WRB Guided entry of tail-anchored proteins factor 1 in Gallus gallus [F6R8U4]

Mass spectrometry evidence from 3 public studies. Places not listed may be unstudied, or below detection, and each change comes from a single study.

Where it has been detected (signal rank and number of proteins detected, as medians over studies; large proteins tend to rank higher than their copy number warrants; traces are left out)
* chondrogenic micromass culture: no. 2500 of 5900 (1 study)
* brain: no. 3300 of 6300 (1 study)

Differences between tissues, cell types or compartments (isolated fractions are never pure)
* migrasomes (collagen) vs cell body [Gallus gallus embryo cells]: 6.1× higher (n=3)